# Pseudomonas aeruginosa mtnA (Methylthioribose-1-phosphate isomerase) [Q9HZ65]

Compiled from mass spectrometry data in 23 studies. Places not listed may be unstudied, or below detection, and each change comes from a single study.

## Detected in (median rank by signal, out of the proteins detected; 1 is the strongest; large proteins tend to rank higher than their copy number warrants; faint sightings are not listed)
- cultured cells (Pseudomonas aeruginosa with Pseudomonas phage phiKZ); #570 of 3000 (2 studies, 350 to 790)
- cultured cells (Pseudomonas aeruginosa with Pseudomonas phage WCHPA-P1); #750 of 3400 (1 study)
- cultured cells; #930 of 2700 (18 studies, middle half 760 to 1200)
- intracellular in epithelial cells (Pseudomonas aeruginosa with Homo sapiens); #1400 of 4200 (1 study)
- pellicle biofilm; #1300 of 1800 (1 study)

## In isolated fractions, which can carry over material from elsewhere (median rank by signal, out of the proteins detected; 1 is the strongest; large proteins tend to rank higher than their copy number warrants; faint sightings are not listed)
- cultured cells, soluble fraction; #620 of 2200 (1 study)

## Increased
- nutrient-replete growth vs 48 h nitrogen starvation — Pseudomonas aeruginosa UCBPP-PA14 cells in MOPS minimal medium — 3x (n=4)
- 3 h vs 1 h of growth — Pseudomonas aeruginosa PA14 liquid cultures — 1.8x (n=4)

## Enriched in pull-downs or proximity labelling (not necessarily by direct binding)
- heme probe IW39 vs DMSO, cells grown in LB medium — probe-labelled, biotin-enriched proteins from Pseudomonas aeruginosa PAO1 cells — 2.6x (n=4)
- heme probe IW39 vs DMSO, cells grown in minimal medium — probe-labelled, biotin-enriched proteins from Pseudomonas aeruginosa PAO1 cells — 2.8x (n=4)